## Mus musculus Elac2 Zinc phosphodiesterase ELAC protein 2 [Q80Y81]

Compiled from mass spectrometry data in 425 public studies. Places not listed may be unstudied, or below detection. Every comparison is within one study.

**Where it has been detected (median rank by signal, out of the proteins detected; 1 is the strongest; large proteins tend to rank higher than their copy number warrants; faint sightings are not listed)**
  activated CD4+ T cells: rank 460 of 4600 (2 studies, 240 to 670)
  spermatocytes: rank 730 of 7000 (1 study)
  N9 microglia: rank 720 of 6300 (1 study)
  B16-F10 cells: rank 880 of 7400 (1 study)
  activated B cells: rank 910 of 7800 (2 studies, 840 to 990)
  ML-1 cells: rank 890 of 7000 (1 study)
  gastruloids: rank 800 of 5000 (1 study)
  preCFU-E bone marrow progenitors: rank 760 of 4400 (1 study)
  NSC-34 cells: rank 930 of 6300 (1 study)
  blood progenitor cells: rank 1100 of 8300 (1 study)
  preMegE bone marrow progenitors: rank 800 of 4200 (1 study)
  CGR8 cells: rank 1100 of 6000 (1 study)
  round spermatids: rank 1100 of 6100 (2 studies, 640 to 1600)
  embryo head: rank 1200 of 7400 (1 study)
  neuroblastoma tumor: rank 1300 of 8200 (2 studies, 880 to 1800)
  Th17 cells: rank 1000 of 4600 (2 studies, 550 to 1500)
  MH22a cells: rank 1200 of 6300 (1 study)
  BV-2 cells: rank 1200 of 6000 (5 studies, 1100 to 2100)
  head: rank 1200 of 5800 (1 study)
  somites: rank 1400 of 7500 (1 study)
  Pfa1 cells: rank 1000 of 4100 (1 study)
  Ba/F3 cells: rank 1100 of 4900 (3 studies, 1000 to 1400)
  immortalized bone marrow-derived macrophages: rank 1200 of 5100 (3 studies, 1100 to 2200)
  spermatogonia: rank 1300 of 5900 (2 studies, 930 to 1600)
  embryonic stem cells: rank 1200 of 4900 (26 studies, middle half 1000 to 1600)
  naive CD4+ T cells: rank 1000 of 3800 (3 studies, 700 to 2100)
  B cells: rank 1400 of 6800 (2 studies, 730 to 2100)
  anterior presomitic mesoderm: rank 1500 of 7500 (1 study)
  cytotoxic T cells: rank 1400 of 6600 (5 studies, 1000 to 1600)
  bone marrow monocytes: rank 1100 of 4100 (1 study)
  mini-oocytes: rank 1400 of 6000 (1 study)
  retinal progenitor cells: rank 1200 of 4700 (1 study)
  IMG microglial cells: rank 1600 of 7700 (2 studies, 1500 to 1700)
  NCU10K cells: rank 1100 of 3600 (1 study)
  posterior presomitic mesoderm: rank 1600 of 7400 (1 study)
  spinal cord stem cell cultures: rank 1300 of 4900 (1 study)
  Th2 cells: rank 1600 of 7200 (2 studies, 1400 to 1900)
  spleen B cells: rank 1500 of 5900 (2 studies, 1400 to 1700)
  cortical cultures (Mus musculus with Human alphaherpesvirus 1): rank 1300 of 4100 (1 study)
  CD8+ T cells: rank 1600 of 6500 (15 studies, middle half 1400 to 2000)
  LM3 cells: rank 1500 of 5800 (1 study)
  cortical neurons (Mus musculus with West Nile virus): rank 1400 of 4800 (1 study)
  E0771 cells: rank 1600 of 6000 (1 study)
  T-cell blasts: rank 1300 of 4100 (1 study)
  MII oocytes: rank 1500 of 5200 (3 studies, 1300 to 2000)
  MPC3 cells: rank 1100 of 2500 (1 study)
  embryo: rank 1600 of 5400 (2 studies, 1200 to 2000)
  late 1-cell embryo: rank 1600 of 5200 (2 studies, 1200 to 2000)
  T cells: rank 1800 of 6800 (2 studies, 1300 to 2300)
  iKras PDAC cells: rank 1600 of 5100 (1 study)
  lung adenocarcinoma cells: rank 1600 of 5500 (1 study)
  immortalized macrophages: rank 1300 of 3400 (2 studies, 1100 to 1500)
  MutuDC cells: rank 1800 of 6400 (1 study)
  lymph node T cells: rank 1900 of 7000 (1 study)
  pluripotent stem cells: rank 1900 of 7000 (1 study)
  blastocyst: rank 1500 of 4300 (4 studies, 850 to 2800)
  muscle satellite cells: rank 1200 of 2700 (1 study)
  late 2-cell embryo: rank 1600 of 5200 (2 studies, 1300 to 2000)
  CD4+ T cells: rank 1900 of 7100 (7 studies, 1600 to 2800)
  LLC cells: rank 1700 of 5500 (1 study)
  hepatocytes: rank 1900 of 6600 (3 studies, 680 to 3500)
  neocortex: rank 1700 of 5100 (1 study)
  bone marrow pro/pre-B cells: rank 1500 of 4200 (1 study)
  cortical cultures: rank 1600 of 4200 (1 study)
  AML cells: rank 1800 of 5600 (1 study)
  NIH-3T3 cells: rank 1700 of 4600 (8 studies, middle half 1500 to 2000)
  embryonic fibroblasts: rank 2000 of 6400 (19 studies, middle half 1700 to 2600)
  full-grown oocytes: rank 1500 of 3800 (2 studies)
  8-cell embryo: rank 1500 of 3900 (2 studies, 1200 to 1800)
  marginal zone B cells: rank 1700 of 4900 (1 study)
  splenic marginal zone B cells: rank 1700 of 4900 (1 study)
  cortical astrocytes: rank 2000 of 6500 (1 study)
  large intestine: rank 2200 of 7300 (1 study)
  naive CD8+ T cells: rank 1800 of 4700 (2 studies, 1500 to 2000)
  spinal cord neural stem cells: rank 1900 of 5400 (1 study)
  colon epithelial cells: rank 2000 of 5800 (4 studies, 1500 to 2700)
  activated splenocytes: rank 1900 of 5000 (1 study)
  Pfa1 embryonic fibroblasts: rank 1200 of 1900 (1 study)
  Neuro-2a cells: rank 2200 of 6900 (3 studies, 1900 to 3400)
  bone marrow: rank 2300 of 7600 (2 studies, 2100 to 2600)
  oocytes: rank 1600 of 3700 (3 studies, 350 to 1600)
  pre-B cells: rank 1500 of 3000 (2 studies, 1000 to 1900)
  podocytes: rank 2400 of 7400 (1 study)
  CLU177 cells: rank 1800 of 4100 (1 study)
  spleen T cells: rank 1600 of 3300 (1 study)
  C2C12 myoblasts: rank 1200 of 1700 (1 study)
  C2C12 cells: rank 2200 of 6100 (2 studies, 1600 to 2800)
  glomeruli: rank 2800 of 9700 (1 study)
  lineage-negative bone marrow cells: rank 1800 of 4000 (1 study)
  KPK cells: rank 1700 of 3700 (1 study)
  colon epithelium (Mus musculus with Citrobacter rodentium): rank 2300 of 6300 (1 study)
  spleen: rank 2500 of 7000 (10 studies, middle half 2100 to 2900)
  lung fibroblasts: rank 2500 of 7100 (1 study)
  AML12 cells: rank 2200 of 5800 (2 studies, 2100 to 2300)
  primary myoblasts: rank 2100 of 5000 (2 studies, 1900 to 2200)
  bone marrow inflammatory monocytes: rank 2500 of 6700 (1 study)
  hepatoma cells: rank 2800 of 8600 (1 study)
  MEF cells: rank 2200 of 5100 (1 study)
  morula: rank 1700 of 3300 (3 studies, 1100 to 2000)
  RAW264.7 cells: rank 2200 of 5300 (3 studies, 2100 to 2500)
  corpus callosum: rank 2100 of 4500 (1 study)
  natural killer cells: rank 2200 of 4600 (2 studies, 2000 to 2300)
  ovary: rank 2700 of 6900 (2 studies, 2000 to 3400)
  cortical neurons: rank 2500 of 6000 (5 studies, 1500 to 3800)
  Hoxb8-FL cells: rank 1700 of 2600 (1 study)
  gonadal adipose tissue: rank 2600 of 6400 (1 study)
  testis: rank 2600 of 6600 (6 studies, 1100 to 3800)
  Hepa 1-6 cells: rank 2500 of 6100 (2 studies, 2100 to 3000)
  intestinal organoids: rank 2400 of 5300 (2 studies, 2000 to 2800)
  muscle stem cells: rank 2500 of 5900 (2 studies, 2000 to 2900)
  fibroblasts: rank 2600 of 6400 (2 studies, 1800 to 3400)
  neural stem cells: rank 2100 of 4000 (3 studies, 1500 to 3200)
  thymus: rank 2900 of 7800 (3 studies, 1200 to 3400)
  KP-1 cells: rank 2000 of 3600 (1 study)
  retina: rank 2400 of 5400 (6 studies, 1500 to 3500)
  mIMCD-3 cells: rank 2300 of 5100 (2 studies, 1700 to 3000)
  Hoxb8 progenitor cells: rank 2300 of 4800 (1 study)
  reticulocytes: rank 1600 of 2500 (1 study)
  osteoclasts: rank 2000 of 3400 (1 study)
  cancer-associated fibroblasts: rank 2500 of 5500 (1 study)
  1-cell embryo: rank 1700 of 2500 (1 study)
  paw skin: rank 2800 of 6900 (2 studies, 2200 to 3400)
  BMA3.1A7 cells: rank 2500 of 5500 (1 study)
  small cell lung cancer cells: rank 2600 of 5700 (1 study)
  small intestine: rank 2600 of 6000 (2 studies, 2200 to 3100)
  bEnd.3 cells: rank 2500 of 5300 (2 studies, 2100 to 3000)
  kidney medullary cells: rank 2200 of 4200 (1 study)
  Y1 cells: rank 2000 of 3400 (1 study)
  heart left ventricle: rank 2500 of 5000 (3 studies, 2400 to 2800)
  striatum: rank 2800 of 6500 (3 studies, 2700 to 3100)
  liver: rank 2600 of 5600 (52 studies, middle half 2200 to 3000)
  neural retina: rank 2800 of 6200 (2 studies, 2400 to 3100)
  induced regulatory T cells: rank 2200 of 3800 (1 study)
  embryonic cerebral cortex: rank 2800 of 6200 (2 studies, 2200 to 3400)
  cerebellum: rank 2900 of 6700 (4 studies, 2200 to 4600)
  cardiac outflow tract: rank 2800 of 6200 (1 study)
  fetal liver HSPCs: rank 2200 of 3800 (1 study)
  primary neurons: rank 3400 of 9200 (1 study)
  preosteoclasts: rank 2700 of 5600 (1 study)
  cardiomyocytes: rank 2700 of 5800 (2 studies, 2600 to 2900)
  right ventricle: rank 2500 of 4900 (2 studies, 2400 to 2600)
  spinal cord macrophages: rank 3300 of 8400 (1 study)
  inhibitory forebrain neurons: rank 2200 of 3800 (1 study)
  left ventricle: rank 2600 of 4900 (3 studies, 2300 to 3000)
  proximal colon: rank 2800 of 5900 (1 study)
  pancreatic cancer organoids: rank 2600 of 5100 (1 study)
  B16 cells: rank 2800 of 5600 (1 study)
  heart: rank 2500 of 4700 (12 studies, middle half 2200 to 3000)
  diaphragm: rank 2900 of 6100 (1 study)
  ileum: rank 2900 of 6100 (1 study)
  microglia: rank 3100 of 7000 (5 studies, 1500 to 4000)
  subcutaneous white adipose tissue: rank 3100 of 7100 (2 studies, 2600 to 3700)
  alveolar macrophages: rank 2400 of 4000 (1 study)
  midbrain: rank 2700 of 5100 (1 study)
  hematopoietic progenitor cells: rank 3100 of 6600 (1 study)
  distal colon: rank 2900 of 6000 (1 study)
  brown adipose tissue: rank 2800 of 5300 (7 studies, 1100 to 3800)
  pancreas: rank 3200 of 7000 (3 studies, 1800 to 4100)
  granulosa cells: rank 2200 of 3200 (1 study)
  left atrium: rank 2800 of 5300 (2 studies, 2700 to 2900)
  pericytes: rank 2800 of 5000 (1 study)
  J774A.1 cells: rank 3000 of 5900 (1 study)
  small intestine epithelium: rank 2700 of 4900 (1 study)
  colon: rank 3700 of 8800 (3 studies, 2800 to 4000)
  tenocytes: rank 3100 of 6200 (1 study)
  pancreatic epithelial cells: rank 2900 of 5400 (1 study)
  colon (Mus musculus with Citrobacter rodentium): rank 2700 of 4700 (1 study)
  pancreatic cancer cells: rank 3400 of 7100 (1 study)
  right atrium: rank 3000 of 5500 (2 studies, 2800 to 3100)
  hippocampal neurons: rank 3400 of 7300 (2 studies, 3200 to 3700)
  kidney: rank 3100 of 6000 (15 studies, middle half 2700 to 3500)
  macrophages: rank 3000 of 5500 (2 studies)
  glomerulus: rank 2900 of 5100 (2 studies, 2900 to 3000)
  back skin: rank 2500 of 3600 (1 study)
  bone marrow-derived macrophages: rank 3300 of 6300 (6 studies, 1800 to 4500)
  peritoneal exudate cells: rank 2900 of 4700 (1 study)
  stomach: rank 3600 of 7700 (3 studies, 2300 to 3700)
  cultured hippocampal neurons: rank 2800 of 4400 (1 study)
  GT1-7 cells: rank 2700 of 4200 (1 study)
  brain: rank 3600 of 6900 (14 studies, middle half 2600 to 4100)
  pancreatic islets: rank 4000 of 8500 (2 studies, 3100 to 4900)
  peritoneal macrophages: rank 3600 of 6800 (1 study)
  lung tumor: rank 3100 of 5000 (2 studies, 2500 to 3600)
  soleus muscle: rank 3100 of 5000 (2 studies, 2600 to 3500)
  intestinal epithelial cells: rank 3800 of 7300 (1 study)
  dorsal root ganglion: rank 4200 of 8800 (2 studies, 3900 to 4500)
  skeletal muscle: rank 3200 of 5100 (4 studies, 2300 to 3800)
  adipose tissue: rank 3600 of 6500 (1 study)
  forebrain: rank 3900 of 7600 (1 study)
  blood myeloid cells: rank 3500 of 6000 (1 study)
  peritoneal mast cells: rank 3100 of 4700 (1 study)
  forebrain excitatory neurons: rank 3100 of 4700 (1 study)
  skin fibroblasts: rank 3400 of 5400 (1 study)
  epididymal white adipose tissue: rank 3400 of 5500 (4 studies, 2900 to 4000)
  prefrontal cortex: rank 3600 of 6200 (1 study)
  calvarial osteoblasts: rank 3200 of 4800 (1 study)
  MIN6 cells: rank 4200 of 8300 (1 study)
  kidney glomerulus: rank 4400 of 8800 (1 study)
  thalamus: rank 4400 of 8800 (1 study)
  mast cells: rank 3800 of 6600 (1 study)
  cerebral cortex: rank 3900 of 6900 (6 studies, 2600 to 4900)
  splenic red pulp macrophages: rank 3900 of 6400 (1 study)
  lung: rank 4000 of 6600 (9 studies, middle half 3600 to 4100)
  brain endothelial cells: rank 4200 of 7200 (1 study)
  γδT17 cells: rank 3900 of 6100 (1 study)
  cultured microglia: rank 4200 of 7000 (1 study)
  visceral adipose tissue: rank 4900 of 8700 (1 study)
  intestine: rank 4600 of 7600 (3 studies, 2200 to 5000)
  hippocampus: rank 4400 of 7000 (6 studies, 810 to 4900)
  subcutaneous adipose tissue: rank 4900 of 8700 (1 study)
  gonadal white adipocytes: rank 4700 of 7600 (1 study)
  thoracic aorta: rank 4800 of 7900 (1 study)
  kidney tubules: rank 4500 of 6600 (1 study)
  hypothalamus: rank 4600 of 6800 (2 studies, 4200 to 5000)
  sciatic nerve: rank 4900 of 7100 (2 studies, 4800 to 4900)

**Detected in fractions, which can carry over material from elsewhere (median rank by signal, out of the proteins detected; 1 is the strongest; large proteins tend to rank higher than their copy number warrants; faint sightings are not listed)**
  stem cells, chromatin: rank 620 of 4600 (1 study)
  embryonic stem cells, cytosol: rank 600 of 3300 (1 study)
  cerebral cortex, cytosol: rank 1000 of 8200 (1 study)
  hippocampus, cytosol: rank 1200 of 7800 (1 study)
  early differentiated embryonic stem cells, chromatin: rank 1100 of 4200 (1 study)
  embryonic stem cells, chromatin: rank 1300 of 5700 (2 studies, 900 to 1800)
  brown adipose tissue, mitochondria: rank 1300 of 4300 (1 study)
  bone marrow, membranes: rank 1900 of 8900 (1 study)
  bone marrow, cytoplasm: rank 1800 of 7300 (1 study)
  liver, cytoplasm: rank 2000 of 6600 (1 study)
  hippocampus, synaptosomes: rank 2400 of 8100 (1 study)

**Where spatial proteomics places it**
  mitochondrion: cortical neurons, E14TG2a cells

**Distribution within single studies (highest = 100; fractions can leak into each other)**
  blastocyst 100, morula 36, metaphase II oocytes 18, 8-cell embryo 15, down to 4-cell embryo 8
  spleen 100, thymus 95, kidney 13
  BV-2 cells 100, microglia 40, cultured microglia 13
  spleen 100, large intestine 98, bone marrow 93, small intestine 90, down to lung 48
  paw skin 100, dorsal root ganglion 44, dorsal spinal cord 28, sciatic nerve 24
  fractions of neural stem cells: cytosol 100, whole 53, nucleus 15
  cerebellum 100, olfactory bulb 78, tectum 68, frontal cortex 63, down to striatum 50
  fractions of 4T1 cells: motile vesicles 100, blebbisomes 91, 2800 g pellet 51, large extracellular vesicles 27, down to small extracellular vesicles 7

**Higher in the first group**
  LPS + IL-4 stimulation vs naive, in primary B cells from mouse lymph nodes, activated in culture: 2.5× (n=3)
  activated vs naive, in primary B cells from mouse lymph nodes: 1.6× (n=3)
  LPS and IL-4 (24 h) vs naive, in CD19+ B cells sorted from lymph nodes of adult C57BL/6 mice: 1.7× (n=3)
  anti-IgM + anti-CD40 (40 h) vs naive, in B cells purified from lymph nodes of adult C57BL/6 mice: 1.8× (n=3)
  anti-IgM + anti-CD40 + IL-4 (40 h) vs naive, in B cells purified from lymph nodes of adult C57BL/6 mice: 2.1× (n=3)
  anti-IgM + IL-4 (40 h) vs naive, in B cells purified from lymph nodes of adult C57BL/6 mice: 2× (n=3)
  blastocyst vs full-grown oocyte, in blastocysts from C57BL/6J female x PWK/PhJ male mice, cultured in vitro from 8-cell embryos vs full-grown oocytes of C57BL/6J female mice: 1.6× (n=2)
  day 3 vs day 0 of reprogramming, wild-type, in mouse embryonic fibroblasts and early iPSC colonies during reprogramming with Yamanaka factors: 1.7× (n=3)
  day 3 vs day 0 of reprogramming, CYLD-deficient, in mouse embryonic fibroblasts and early iPSC colonies during reprogramming with Yamanaka factors: 1.7× (n=3)
  48 h of epiblast-like cell induction vs untreated, in mouse embryonic stem cells (E14TG2a) differentiated towards epiblast-like cells: 1.6× (n=4)
  epiblast-like stem cells (72 h) vs 2iL ground state, in mouse E14Tg2a embryonic stem cells: 1.7× (n=3)
  2iL to serum/LIF for 1 day vs 2iL, in mouse E14Tg2a embryonic stem cells: 1.6× (n=3)
  2iL to serum/LIF for 3 days vs 2iL, in mouse E14Tg2a embryonic stem cells: 2.1× (n=3)
  2iL to serum/LIF for 7 days vs 2iL, in mouse E14Tg2a embryonic stem cells: 1.5× (n=3)
  muscle-specific Taz knockout vs wild type, both on high-fat control diet, in gastrocnemius muscle of adult male mice: 1.6× (n=5)
  muscle-specific Taz knockout vs wild type, both on high-fat diet with fish oil, in gastrocnemius muscle of adult male mice: 1.8× (n=4)
  COX10 knockout vs wild type, in gastrocnemius muscle of adult male mice: 1.7× (n=3)
  HPRT1 DsiRNA lipid nanoparticles vs no lipid nanoparticles, LDLR knockout, in liver of mice: 6× (n=3)
  liver-specific Lonp1 knockout vs wild type, in liver of mice: 2.5× (n=3)
  Ndufs4 knockout vs non-targeting control, in allograft tumors of mouse melanoma cells grown in C57BL/6 mice: 1.4× (n=4)
  morula vs 8-cell embryo, in mouse oocytes and pre-implantation embryos, zona pellucida removed: 2.4× (n=2)
  24 h activation with anti-CD3/CD28 vs resting, young mice, in naive CD4+ T cells purified from spleens of mice: 1.8× (n=3)
  cycloheximide vs control, in mouse NIH/3T3 fibroblasts: 2× (n=4)
  siRNA knockdown vs negative control siRNA, in cultured NG2-positive pericytes from mouse skin: 1.6× (n=3)
  24 h 2D culture of primary hepatocytes vs whole liver, in primary hepatocytes isolated from liver of adult male C57BL/6NTac mice and 2D-cultured vs liver of adult male C57BL/6NTac mice: 2.3× (n=8)

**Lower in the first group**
  rapamycin vs no rapamycin, both with anti-IgM + anti-CD40 + IL-4, in primary B cells from mouse lymph nodes, activated in culture: 2.2× (n=3)
  mTOR inhibitor (5 days) vs normal E4.5, in single pre-implantation mouse embryos: 2.1× (n=4)
  PD184352 (2 uM) vs no inhibitor, both GP33-stimulated for 24 h, in CD8 T cells sorted from lymph nodes of P14 TCR-transgenic mice after in vitro peptide stimulation: 1.6× (n=3)
  CYLD-deficient vs wild-type, day 3 of reprogramming, in mouse embryonic fibroblasts and early iPSC colonies during reprogramming with Yamanaka factors: 1.6× (n=3)
  CYLD-deficient vs wild-type, day 4 of reprogramming, in mouse embryonic fibroblasts and early iPSC colonies during reprogramming with Yamanaka factors: 1.6× (n=3)
  day 4 neutrophils vs day 0 progenitors, control cells, in neutrophils differentiated from mouse Hoxb8 cells for 4 days vs mouse Hoxb8 cell-derived progenitors, before differentiation: 5× (n=3)
  postnatal day 1 vs embryonic day 15.5, wild type, in whole lenses of postnatal day 1 C57BL/6J mice vs whole lenses of embryonic day 15.5 C57BL/6J mice: 1.5× (n=3)
  valinomycin with oleic acid vs valinomycin alone, in mouse NIH-3T3 fibroblasts: 41× (n=3)
  postnatal day 5 vs day 2, in oocytes isolated from mouse ovaries: 1.7× (n=6)
  postnatal day 10 vs day 5, in oocytes isolated from mouse ovaries: 1.7× (n=6)
  postnatal day 15 vs day 10, in oocytes isolated from mouse ovaries: 1.6× (n=6)

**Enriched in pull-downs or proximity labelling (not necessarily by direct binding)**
  BMAL1 pull-down vs IgG control, ZT7, in chromatin immunoprecipitates from formaldehyde-crosslinked liver of C57BL/6N mice: quantified only in BMAL1 ZT7 (n=4)

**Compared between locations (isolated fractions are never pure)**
  MoVes vs small EVs, in extracellular vesicles from mouse 4T1 breast cancer cells: 16× higher (n=3)
  MoVes vs large EVs, in extracellular vesicles from mouse 4T1 breast cancer cells: 3.1× higher (n=3)
  dorsal spinal cord vs dorsal root ganglia, in Mus musculus: 1.6× lower (n=6)
  kidney vs brain, in Mus musculus: 1.3× higher (n=2)
  liver vs brain, in Mus musculus: 1.7× higher (n=2)
  nucleus vs whole cell input, in mouse neural stem cells: 3.5× lower (n=4)
  nucleus vs cytosol, in mouse neural stem cells: 6.8× lower (n=4)
  right atrium vs right ventricle, in heart tissue of mice: 1.7× lower (n=3)
  TIS vs parental cell lysate, in Mus musculus T-cell blasts: quantified only in CD4 T cells (n=3)
  exosomes vs parental cell lysate, in Mus musculus T-cell blasts: 4.5× lower (n=3)

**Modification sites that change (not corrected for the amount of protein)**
  S191 phosphorylation (Q80Y81): Ybx1 shRNA knockdown vs non-targeting shRNA, in mouse Ba/F3 pro-B cells expressing JAK2 V617F: 1.6× lower (n=4)
  S195 phosphorylation (Q80Y81): JAK2 V617F vs wild-type JAK2, both untreated, in mouse Ba/F3 pro-B cells expressing JAK2: 1.7× lower (n=4)
  S195 and/or S200 phosphorylation (Q80Y81): TNF vs untreated, both unstimulated, in mouse 3T3-L1 adipocytes differentiated in culture: 1.8× lower (n=4)
  S200 phosphorylation (Q80Y81): JAK2 V617F vs wild-type JAK2, both untreated, in mouse Ba/F3 pro-B cells expressing JAK2: 1.7× lower (n=4)
  S200 phosphorylation (Q80Y81): EPO vs untreated, wild-type JAK2, in mouse Ba/F3 pro-B cells expressing JAK2: 1.5× lower (n=4)
  S732 phosphorylation (Q80Y81): 4OHT induction of cRAF-ErT2 (2 h) vs non-induced, both with DMSO, in Erk1-knockout, Erk2-null mouse embryonic stem cells expressing analogue-sensitive Erk2 Q103A and inducible cRAF-ErT2: 3.1× higher (n=3)
  S732 phosphorylation (Q80Y81): 1-NM-PP1 vs DMSO pretreatment, both with 4OHT induction, in Erk1-knockout, Erk2-null mouse embryonic stem cells expressing analogue-sensitive Erk2 Q103A and inducible cRAF-ErT2: 2.5× lower (n=3)
  S797 phosphorylation (Q80Y81): TNF vs untreated, both insulin-stimulated, in mouse 3T3-L1 adipocytes differentiated in culture: 1.6× lower (n=4)
  S797 phosphorylation (Q80Y81): dexamethasone vs untreated, both unstimulated, in mouse 3T3-L1 adipocytes differentiated in culture: 1.5× lower (n=4)
  S797 phosphorylation (Q80Y81): TNF vs untreated, both unstimulated, in mouse 3T3-L1 adipocytes differentiated in culture: 2.2× lower (n=4)
  S797 phosphorylation (Q80Y81): 4OHT induction of cRAF-ErT2 (2 h) vs non-induced, both with DMSO, in Erk1-knockout, Erk2-null mouse embryonic stem cells expressing analogue-sensitive Erk2 Q103A and inducible cRAF-ErT2: 1.6× lower (n=3)
  S797 phosphorylation (Q80Y81): 11,12-EET vs DMSO vehicle, 5 min, in mouse Hepa 1-6 hepatoma cells: 3.1× lower (n=4)
  S797 phosphorylation (Q80Y81): 450 mOsm/l medium vs 350 mOsm/l control, both at 37 °C, in quiescent primary lung fibroblasts from mice, grown to confluence in culture: 1.3× lower (n=2)
  S815 phosphorylation (Q80Y81): JAK2 V617F vs wild-type JAK2, both untreated, in mouse Ba/F3 pro-B cells expressing JAK2: 11× higher (n=4)
  S815 phosphorylation (Q80Y81): EPO vs untreated, wild-type JAK2, in mouse Ba/F3 pro-B cells expressing JAK2: 11× higher (n=4)